## DXR – 1-deoxy-D-xylulose 5-phosphate reductoisomerase, chloroplastic, Oryza sativa [Q8W250]

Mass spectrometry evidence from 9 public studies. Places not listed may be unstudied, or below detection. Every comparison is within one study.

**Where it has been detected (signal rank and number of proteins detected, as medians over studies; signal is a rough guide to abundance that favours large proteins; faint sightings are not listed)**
- seedling — rank 660 of 4200 (1 study)
- leaf — rank 990 of 6200 (7 studies, 220 to 3800)
- shoot — rank 1100 of 4300 (1 study)
- shoot (Oryza sativa with Rhizoctonia solani) — rank 1100 of 4300 (1 study)
- leaf (Oryza sativa with Magnaporthe oryzae) — rank 1100 of 2300 (1 study)

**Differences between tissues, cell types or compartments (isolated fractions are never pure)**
- seed vs leaf — Oryza sativa — 4.8× lower (n=3)